## Snx24 – Sorting nexin-24 in Mus musculus [Q9CRB0]

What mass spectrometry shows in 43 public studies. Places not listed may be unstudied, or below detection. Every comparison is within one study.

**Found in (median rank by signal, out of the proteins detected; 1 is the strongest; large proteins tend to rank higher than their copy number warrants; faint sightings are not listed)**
- C2C12 cells: #2500 of 7200 (1 study)
- primary myoblasts: #2300 of 6000 (1 study)
- C2C12 myotubes: #1800 of 3600 (1 study)
- macrophages: #2500 of 5500 (2 studies, 2100 to 2900)
- primary neurons: #3400 of 9200 (1 study)
- brain: #3000 of 6600 (5 studies, 2200 to 5700)
- hippocampal neurons: #3200 of 7300 (2 studies, 2500 to 4000)
- cerebellum: #3200 of 6600 (3 studies, 2700 to 4900)
- BV-2 cells: #3700 of 8100 (1 study)
- stomach: #3600 of 7700 (1 study)
- IMG microglial cells: #4200 of 8100 (1 study)
- bone marrow-derived macrophages: #3800 of 6300 (3 studies, 3500 to 4200)
- cultured microglia: #4000 of 7000 (1 study)
- liver: #4300 of 7200 (7 studies, 1400 to 6800)
- peritoneal macrophages: #4600 of 6800 (1 study)
- ML-1 cells: #4800 of 7100 (1 study)
- embryonic fibroblasts: #5000 of 7600 (2 studies, 4200 to 5800)
- kidney: #7200 of 11000 (1 study)

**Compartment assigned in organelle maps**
- cytoplasm: liver

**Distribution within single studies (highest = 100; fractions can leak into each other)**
- BV-2 cells 100, cultured microglia 55, microglia 8

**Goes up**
- cytoplasmic fraction of bone marrow cells from INR leukemic mice co-cultured with bone marrow endothelial cells | Compound 27 Elovl1 inhibitor (5 days) vs vehicle | 1.6× (n=3)
- mouse embryonic stem cells (E14TG2a) differentiated towards epiblast-like cells | 48 h of epiblast-like cell induction vs untreated | 2.4× (n=4)
- liver of mice | advanced NASH (fibrotic) vs normal | 1.5× (n=8)
- neocortex lysate of CD-1 mice | E15.5 vs E14 | 2.4× (n=3)

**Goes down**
- C2C12 mouse myoblast cells | Zbed6 knockout vs wild type | 1.7×
- decellularized extracellular matrix of colon from mice | DSS colitis day 80 vs healthy | 2.4× (n=5)
- immortalized mouse embryonic fibroblasts | Clpp knockout vs control, both with non-targeting siRNA | quantified only in control (n=3)
- immortalized mouse embryonic fibroblasts | Lonp1 siRNA knockdown (48 h) vs non-targeting siRNA | quantified only in control (n=3)
- immortalized mouse embryonic fibroblasts | Clpp knockout plus Lonp1 knockdown vs control | quantified only in control (n=3)
- mouse CCE embryonic stem cells | wild-type LSD1 rescue vs Lsd1 knockout | 1.4× (n=4)
- immortalized adult-derived mouse microglial (IMG) cells | LPS (24 h) vs untreated, in Kdm5b knockout cells | 1.6× (n=3)
- macrophages differentiated in culture from mouse Hoxb8 progenitors with M-CSF | LPS (100 ng/ml, 24 h) vs untrained | 1.5× (n=4)
- RAW264.7-Dox-Cas9 mouse macrophage cells with Cas9 induced by doxycycline | LPS vs untreated, in ROSA control knockout cells | 1.6× (n=3)

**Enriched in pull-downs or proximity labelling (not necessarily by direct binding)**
- anti-HDAC6 pull-downs from mouse fibroblast cells | HDAC6 pull-down in wild-type vs HDAC6 knockout cells, both unstressed | 2.4× (n=3)